**Escherichia coli slyB Outer membrane lipoprotein SlyB**

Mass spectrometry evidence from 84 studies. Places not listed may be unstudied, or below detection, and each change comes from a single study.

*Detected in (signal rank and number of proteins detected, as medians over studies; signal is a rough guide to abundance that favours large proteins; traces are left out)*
* cultured cells (Escherichia coli with Escherichia phage hildybeyeler); rank 95 of 2400 (1 study)
* cultured cells (Escherichia coli with Eggerthella lenta); rank 160 of 1300 (1 study)
* adhered cells; rank 210 of 1000 (1 study)
* cultured cells; rank 290 of 1600 (66 studies, middle half 150 to 470)
* biofilm; rank 380 of 2100 (2 studies, 94 to 660)
* cultured cells (Escherichia coli with Escherichia virus T7); rank 1600 of 2700 (1 study)
* SNU-C5 cells (Homo sapiens with Escherichia coli); rank 4800 of 9100 (1 study)

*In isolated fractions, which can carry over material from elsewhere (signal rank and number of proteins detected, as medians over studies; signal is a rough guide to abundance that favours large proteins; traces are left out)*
* cultured cells, cell surface; rank 5 of 700 (1 study)
* cultured cells, outer membrane; rank 5 of 400 (1 study)
* cultured cells, outer membrane vesicles; rank 6 of 210 (1 study)
* cultured cells, membrane vesicles, gradient fraction 8; rank 24 of 2000 (1 study)
* cultured cells, inclusion bodies; rank 24 of 1100 (1 study)
* cultured cells, membrane vesicles; rank 29 of 1500 (1 study)
* cultured cells, membrane vesicles, gradient fraction 10; rank 26 of 1100 (1 study)
* cultured cells, extracellular vesicles; rank 21 of 660 (2 studies, 5 to 37)
* cultured cells, membrane vesicles, gradient fraction 7; rank 39 of 2000 (1 study)
* cultured cells, insoluble fraction; rank 40 of 2000 (2 studies, 10 to 69)
* cultured cells, membrane vesicles, gradient fraction 11; rank 44 of 1900 (1 study)
* cultured cells, membranes; rank 44 of 1600 (2 studies, 6 to 83)
* cultured cells, membrane vesicles, gradient fraction 6; rank 77 of 2000 (1 study)
* cultured cells, soluble fraction; rank 110 of 2100 (1 study)
* cultured cells, biomineralized gold nanoparticles; rank 38 of 230 (1 study)
* cultured cells, 50S ribosomal subunits; rank 68 of 560 (1 study)
* cultured cells, Tris/SDS-soluble fraction; rank 76 of 650 (1 study)
* cultured cells, membrane vesicles, gradient fraction 5; rank 140 of 2000 (1 study)
* colony biofilm, outer membrane and extracellular matrix; rank 92 of 610 (1 study)
* cultured cells, membrane vesicles, gradient fraction 4; rank 220 of 2000 (1 study)
* cultured cells, protein aggregates; rank 290 of 2400 (1 study)
* cultured cells, OOPS interphase; rank 280 of 1100 (1 study)
* cultured cells, soluble high molecular weight fraction; rank 400 of 1800 (1 study)
* culture medium (Escherichia phage lambda with Escherichia coli); rank 400 of 1500 (1 study)

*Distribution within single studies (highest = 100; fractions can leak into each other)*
* fractions of cultured cells: membrane vesicles, gradient fraction 8 100, membrane vesicles 80, membrane vesicles, gradient fraction 10 77, membrane vesicles, gradient fraction 7 65, down to membrane vesicles, gradient fraction 2 10
* fractions of cultured cells: Tris/SDS-soluble fraction 100

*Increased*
* soft HA gel (44 Pa) vs stiffer HA gel (2 kPa) [Escherichia coli K-12 cells adhered for 3 h to hyaluronic acid hydrogels]: 2.4-fold (n=3)
* dnaKJ deletion vs wild type [Escherichia coli MG1655 cells grown in LB]: 1.6-fold (n=2)
* dnaKJ and lon deletion vs wild type [Escherichia coli MG1655 cells grown in LB]: 1.5-fold (n=2)
* editing-deficient IleRS vs wild-type IleRS, both with clpB deletion and valine added [Escherichia coli K-12 cells]: 2-fold (n=4)
* editing-deficient IleRS vs wild-type IleRS, both with clpB deletion and norvaline added [Escherichia coli K-12 cells]: 2.6-fold (n=4)
* norvaline added vs no addition, editing-deficient IleRS with clpB deletion [Escherichia coli K-12 cells]: 2.6-fold (n=4)
* norvaline added vs no addition, editing-deficient IleRS [Escherichia coli K-12 cells]: 2-fold (n=4)
* periplasmic hGH production (DsbA signal peptide) vs empty vector [Escherichia coli W3110 Δrha cells carrying a rhamnose-inducible expression vector, grown in LB]: 2.2-fold (n=3)
* periplasmic hGH production (OmpA signal peptide) vs empty vector [Escherichia coli W3110 Δrha cells carrying a rhamnose-inducible expression vector, grown in LB]: 1.9-fold (n=3)
* tusA deletion vs wild type [Escherichia coli BW25113 cells grown anaerobically in LB with nitrate]: 1.6-fold (n=3)
* EPEC-0 infection (2 h) vs uninfected [human SNU-C5 colorectal cancer cells]: 11-fold (n=2)
* EPEC-1 infection (2 h) vs uninfected [human SNU-C5 colorectal cancer cells]: 57-fold (n=2)
* EPEC-2 infection (2 h) vs uninfected [human SNU-C5 colorectal cancer cells]: 43-fold (n=2)
* EPEC-1 TirAA infection (2 h) vs uninfected [human SNU-C5 colorectal cancer cells]: 67-fold (n=2)

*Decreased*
* fur ryhB double deletion vs wild type, anaerobic growth [uropathogenic Escherichia coli CFT073 cells grown in MOPS glucose minimal medium]: 1.5-fold (n=3)
* aerobic vs anaerobic growth, wild type [uropathogenic Escherichia coli CFT073 cells grown in MOPS glucose minimal medium]: 2.2-fold (n=3)
* aerobic vs anaerobic growth, wild type [Escherichia coli K-12 MG1655 cells grown in MOPS glucose minimal medium]: 1.9-fold (n=3)
* early stationary phase vs exponential phase [OOPS interphase (protein-RNA adducts) from UV-cross-linked Escherichia coli K-12 DH5α cells grown in M9LB medium]: 1.4-fold (n=3)
* 2,2'-dipyridyl (iron chelation) vs no chelator, in tusA deletion [Escherichia coli BW25113 cells grown anaerobically in LB with nitrate]: 1.9-fold (n=3)
* 0.95 mM glyphosate from start (chronic) vs vehicle control [Escherichia coli K-12 MG1655 cultures in minimal medium]: 2.1-fold (n=3)
* Resc4 expression vs natural metC expression [soluble fraction of E. coli delta metC cells grown in minimal medium to stationary phase]: 1.6-fold (n=3)

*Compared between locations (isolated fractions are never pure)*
* Tris/SDS-soluble fraction vs Tris-soluble fraction [Escherichia coli K-12 MG1655 cells grown in LB to early stationary phase]: quantified only in SDS-soluble (n=3)
* outer membrane vesicles vs parent whole bacteria [Escherichia coli cultured cells]: 49-fold higher (n=3)